## GNPNAT1 Glucosamine 6-phosphate N-acetyltransferase, Equus caballus

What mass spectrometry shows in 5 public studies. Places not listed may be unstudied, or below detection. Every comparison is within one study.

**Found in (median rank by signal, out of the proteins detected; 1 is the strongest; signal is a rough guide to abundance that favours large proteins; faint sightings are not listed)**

myofibroblasts	rank 680 of 3200 (1 study)
endometrium	rank 1100 of 2000 (1 study)
articular cartilage	rank 1800 of 3000 (1 study)
right atrium	rank 2400 of 4800 (1 study)
superficial digital flexor tendon	rank 2300 of 4600 (1 study)
left atrium	rank 2400 of 4500 (1 study)
right ventricle	rank 2400 of 4600 (1 study)
common digital extensor tendon	rank 2300 of 3800 (1 study)
left ventricle	rank 2800 of 4500 (1 study)
deep digital flexor tendon	rank 2700 of 3900 (1 study)